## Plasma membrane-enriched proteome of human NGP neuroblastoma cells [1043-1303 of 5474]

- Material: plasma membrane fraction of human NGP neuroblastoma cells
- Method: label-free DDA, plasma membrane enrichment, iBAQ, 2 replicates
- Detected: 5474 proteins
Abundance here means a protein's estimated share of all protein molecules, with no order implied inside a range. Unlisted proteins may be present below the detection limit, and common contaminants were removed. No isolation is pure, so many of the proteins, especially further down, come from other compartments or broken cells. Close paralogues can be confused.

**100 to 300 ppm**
- ACAA2 | known location: mitochondrion
- ACOT7 | known location: cytoplasm and cytosol
- ACP2 | known location: lysosome
- ADSL
- AGTRAP | known location: endoplasmic reticulum and Golgi
- AIP | known location: cytoplasm
- AK1 | known location: cytoplasm
- AP2A2 | known location: cell membrane and membrane
- AP2M1 | known location: cell membrane and membrane
- APH1A | known location: endoplasmic reticulum and Golgi
- API5 | known location: nucleus and cytoplasm
- ARCN1 | known location: cytoplasm and Golgi
- ARL2 | known location: mitochondrion and cytoplasm
- ATP5PB | known location: mitochondrion
- ATP5PD | known location: mitochondrion
- AUP1 | known location: endoplasmic reticulum and lipid droplet
- BTF3 | known location: cytoplasm and nucleus
- BTF3L4
- C2CD5 | known location: cytoplasmic vesicle membrane and cytoplasm
- CAPRIN1 | known location: cytoplasm and cytoplasmic ribonucleoprotein granule
- CAPZB | known location: cytoplasm and cytoskeleton
- CARHSP1 | known location: cytoplasm and p-body
- CBX3 | known location: nucleus
- CD63 | known location: cell membrane and lysosome
- CDC42SE1 | known location: cytoplasm and cytoskeleton
- CDC5L | known location: nucleus and cytoplasm
- CHCHD2/CHCHD2P9 | known location: nucleus and mitochondrion
- CHGA | known location: secreted and cytoplasmic vesicle
- CHLSN | known location: secreted
- CHMP6 | known location: endomembrane system and endosome membrane
- CLPTM1L | known location: endoplasmic reticulum
- CNBP | known location: nucleus and cytoplasm
- CNP | known location: membrane and melanosome
- COPB1 | known location: cytoplasm and Golgi
- COPB2 | known location: cytoplasm and cytosol
- COPS5 | known location: cytoplasm and cytosol
- COPS6 | known location: nucleus and cytoplasm
- COPS7B | known location: cytoplasm and nucleus
- CPSF6 | known location: nucleus and nucleoplasm
- CTTN | known location: cytoplasm and cytoskeleton
- CUTA
- DAD1 | known location: endoplasmic reticulum
- DBNL | known location: cytoplasm and cytoskeleton
- DCTN1 | known location: cytoplasm and cytoskeleton
- DENR | known location: cytoplasm
- DERL1 | known location: endoplasmic reticulum
- DERL2 | known location: endoplasmic reticulum
- DNM1L | known location: cytoplasm and cytosol
- DOLPP1 | known location: endoplasmic reticulum
- DPYSL3 | known location: cytoplasm and cell projection
- DYNLRB1/DYNLRB2 | known location: cytoplasm and cytoskeleton
- EIF1 | known location: cytoplasm
- EIF3H | known location: cytoplasm
- EIF3L | known location: cytoplasm
- EIF4EBP1 | known location: cytoplasm and nucleus
- EIF4H | known location: cytoplasm and perinuclear region
- EIF5 | known location: cytoplasm
- EXOSC5 | known location: nucleus and nucleolus
- FAR1 | known location: peroxisome
- FBXL20 | known location: cytoplasm
- FIBP | known location: nucleus and endomembrane system
- FRS2 | known location: endomembrane system
- G3BP2 | known location: cytoplasm and stress granule
- GET3 | known location: cytoplasm and endoplasmic reticulum
- GFPT1
- GNL3 | known location: nucleus and nucleolus
- GOT1 | known location: cytoplasm
- GSPT1
- GSTM3 | known location: cytoplasm
- H1-0 | known location: nucleus and chromosome
- HADHB | known location: mitochondrion and endoplasmic reticulum
- HDAC2 | known location: nucleus and cytoplasm
- HSPA12A | known location: cytoplasm and nucleus
- HSPE1 | known location: mitochondrion
- ICMT | known location: endoplasmic reticulum
- IDI1 | known location: peroxisome
- IGF1R | known location: cell membrane
- IGF2R | known location: Golgi and endosome membrane
- IPO9 | known location: cytoplasm and nucleus
- KIF5B | known location: cytoplasm and cytoskeleton
- KPNA2 | known location: cytoplasm and nucleus
- KPNA4 | known location: cytoplasm and nucleus
- LANCL1 | known location: cytoplasm and cell membrane
- LEPROTL1 | known location: membrane
- LRPPRC | known location: mitochondrion and nucleus
- LSM12 | known location: cytoplasm
- LSM2 | known location: nucleus
- LSM5 | known location: nucleus
- MCM4 | known location: nucleus and chromosome
- MSI2 | known location: cytoplasm
- MTX2 | known location: mitochondrion
- MYH9 | known location: cytoplasm and cytoskeleton
- NDUFS8 | known location: mitochondrion
- NRAS | known location: cell membrane and Golgi
- NUCB2 | known location: Golgi and membrane
- NUDC | known location: cytoplasm and cytoskeleton
- NUP93 | known location: nucleus and nuclear pore complex
- PCMT1 | known location: cytoplasm and cytosol
- PDCD5
- PDE2A | known location: cell membrane and mitochondrion
- PEX14 | known location: peroxisome
- PFAS | known location: cytoplasm
- PFKL | known location: cytoplasm
- PIGU | known location: endoplasmic reticulum
- PODXL2 | known location: membrane
- PPIL1 | known location: nucleus
- PSMC2 | known location: cytoplasm
- PSMD3
- PTMS
- PUM3 | known location: nucleus and nucleolus
- RAB18 | known location: endoplasmic reticulum and Golgi
- RAVER1 | known location: nucleus and cytoplasm
- RBBP7 | known location: nucleus
- RELL1 | known location: cell membrane
- RFC4 | known location: nucleus
- RMDN3 | known location: mitochondrion and cytoplasm
- RPA2 | known location: nucleus and pml body
- RPA3 | known location: nucleus
- SEPTIN11 | known location: cytoplasm and cytoskeleton
- SEPTIN9 | known location: cytoplasm and cytoskeleton
- SEZ6L2 | known location: cell membrane and endoplasmic reticulum
- SF1 | known location: nucleus
- SF3A1 | known location: nucleus
- SFT2D3 | known location: membrane
- SLC1A4 | known location: membrane and melanosome
- SLC25A11 | known location: mitochondrion
- SLC2A1 | known location: cell membrane and melanosome
- SLC39A1 | known location: cell membrane and endoplasmic reticulum
- SLC39A10 | known location: cell membrane and apical cell membrane
- SLC6A15 | known location: membrane
- SLC7A6 | known location: cell membrane
- SMN1 | known location: nucleus and gem
- SMS
- SNRPA | known location: nucleus
- SPRY4 | known location: cytoplasm and cell projection
- SPRYD7
- SRC | known location: cell membrane and mitochondrion
- SRSF10 | known location: nucleus and cytoplasm
- SRSF11 | known location: nucleus
- STRA6 | known location: cell membrane
- STRAP | known location: cytoplasm and nucleus
- STX1B | known location: membrane and nucleus
- STX5 | known location: endoplasmic reticulum and Golgi
- SYNGR2 | known location: cytoplasmic vesicle membrane and cytoplasmic vesicle
- TMEM163 | known location: cytoplasmic vesicle and secretory vesicle
- TMEM9 | known location: lysosome and late endosome membrane
- TRIP13
- TSPAN18 | known location: membrane
- TSPAN6 | known location: membrane
- TUBB4A | known location: cytoplasm and cytoskeleton
- TUSC3 | known location: endoplasmic reticulum
- UCHL5 | known location: cytoplasm and nucleus
- UGGT1 | known location: endoplasmic reticulum
- VBP1 | known location: cytoplasm and nucleus
- VPS29 | known location: cytoplasm and membrane
- VPS37B | known location: late endosome membrane
- VRK1 | known location: nucleus and cytoplasm
- XPR1 | known location: cell membrane
- YIF1B | known location: endoplasmic reticulum and Golgi
- YIPF4 | known location: Golgi
- YKT6 | known location: cytoplasm and cytosol
- ZNF207 | known location: nucleus and chromosome

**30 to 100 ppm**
- ABCA3 | known location: endosome and multivesicular body membrane
- ACACA | known location: cytoplasm and cytosol
- ADD1 | known location: cytoplasm and cytoskeleton
- AGK | known location: mitochondrion
- ARFRP1 | known location: Golgi
- ARL1 | known location: Golgi and membrane
- ARL6IP4 | known location: nucleus and nucleolus
- ASF1A | known location: nucleus and chromosome
- ATP6V0A2 | known location: cell membrane and endosome membrane
- BORCS6 | known location: lysosome
- CAND1 | known location: cytoplasm and nucleus
- CARM1 | known location: nucleus and cytoplasm
- CCNY | known location: cell membrane and nucleus
- CELF1 | known location: nucleus and cytoplasm
- CENPV | known location: chromosome and centromere
- CHORDC1
- CIAO2B | known location: nucleus and cytoplasm
- CIAPIN1 | known location: cytoplasm and nucleus
- CLTA | known location: cytoplasmic vesicle membrane and membrane
- COX7A2L | known location: mitochondrion
- CPT1A | known location: mitochondrion
- CSRP2 | known location: nucleus
- CYP20A1 | known location: membrane
- DDX6 | known location: cytoplasm and p-body
- DERA | known location: cytoplasm and cytoplasmic granule
- DLG1 | known location: cell membrane and basolateral cell membrane
- DNAJA2 | known location: membrane
- DR1 | known location: nucleus
- DYNC1LI1 | known location: cytoplasm and chromosome
- EFNA5 | known location: cell membrane and membrane
- EIF1AY | known location: cytoplasm
- EIF3A | known location: cytoplasm
- ELOVL5 | known location: endoplasmic reticulum and cell projection
- ESD | known location: cytoplasm and cytoplasmic vesicle
- EXTL2 | known location: endoplasmic reticulum and secreted
- FLVCR1 | known location: cell membrane and mitochondrion
- FUBP1 | known location: nucleus
- FXR1 | known location: cytoplasm and cytoplasmic ribonucleoprotein granule
- GDAP1L1
- GNG8 | known location: cell membrane
- GOLGB1 | known location: Golgi
- GOSR1 | known location: Golgi
- GPC2 | known location: cell membrane and secreted
- HSD17B4 | known location: peroxisome
- IDH1 | known location: cytoplasm and cytosol
- ISOC1
- ITM2C | known location: lysosome and cell membrane
- ITPR1 | known location: endoplasmic reticulum and cytoplasmic vesicle
- LAMP2 | known location: lysosome and endosome membrane
- LAPTM4B | known location: endomembrane system and late endosome membrane
- LTV1 | known location: cytoplasm
- MAPK1 | known location: cytoplasm and cytoskeleton
- MARCHF5 | known location: mitochondrion and endoplasmic reticulum
- MCM5 | known location: nucleus and chromosome
- MPZL1 | known location: membrane
- MRPS17 | known location: mitochondrion
- NASP | known location: cytoplasm and nucleus
- NDUFS5 | known location: mitochondrion
- NIFK | known location: nucleus and nucleolus
- NMT1 | known location: cytoplasm and cytosol
- NPEPPS | known location: cytoplasm and cytosol
- NUP155 | known location: nucleus and nuclear pore complex
- NUP210 | known location: nucleus and nuclear pore complex
- OTUB1 | known location: cytoplasm
- OXSR1 | known location: cytoplasm
- PLCXD1 | known location: cytoplasm
- POFUT1 | known location: endoplasmic reticulum
- POLR2E | known location: nucleus and nucleolus
- PSMD13
- PTGES2 | known location: Golgi and cytoplasm
- RABL3
- RAD23B | known location: nucleus and cytoplasm
- RAP2A | known location: midbody and cell projection
- RHOT1 | known location: mitochondrion
- RPA1 | known location: nucleus and pml body
- RRAS2 | known location: cell membrane and Golgi
- SAMM50 | known location: mitochondrion and cytoplasm
- SCFD1 | known location: cytoplasm and endoplasmic reticulum
- SF3B4 | known location: nucleus
- SLC25A4 | known location: mitochondrion and membrane
- SLC39A6 | known location: cell membrane and cell projection
- SLC49A4 | known location: lysosome
- SRP19 | known location: cytoplasm and nucleus
- STEAP3 | known location: endosome membrane
- SYT1 | known location: cytoplasmic vesicle and secretory vesicle membrane
- SYT11 | known location: cytoplasmic vesicle membrane and perikaryon
- TKT
- TMED1 | known location: cell membrane and endoplasmic reticulum
- TMEM30A | known location: membrane and cell membrane
- TMEM87A | known location: cell membrane and Golgi
- TOP1 | known location: nucleus and nucleolus
- TPI1 | known location: cytoplasm
- TPM3 | known location: cytoplasm and cytoskeleton
- TRMT112 | known location: nucleus and nucleoplasm
- UBE2M
- WDR12 | known location: nucleus and nucleolus
- WDR18 | known location: nucleus and nucleolus
- ZFPL1 | known location: Golgi
- ZNF512 | known location: nucleus